## Chlamydomonas reinhardtii CHLRE_16g682300v5 – 40S ribosomal protein S26

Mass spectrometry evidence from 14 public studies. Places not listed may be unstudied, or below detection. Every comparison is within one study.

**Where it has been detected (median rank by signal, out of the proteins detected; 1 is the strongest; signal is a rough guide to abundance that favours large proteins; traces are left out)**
  cultured cells: rank 380 of 2300 (13 studies, middle half 190 to 690)

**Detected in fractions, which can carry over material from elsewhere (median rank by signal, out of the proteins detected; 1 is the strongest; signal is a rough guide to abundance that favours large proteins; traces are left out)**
  cultured cells, thylakoids: rank 420 of 2200 (1 study)

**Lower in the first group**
  Chlamydomonas reinhardtii CC-4349 cells grown photoautotrophically | very low CO2 (24 h) vs high CO2, in wild type | 1.8× (n=6)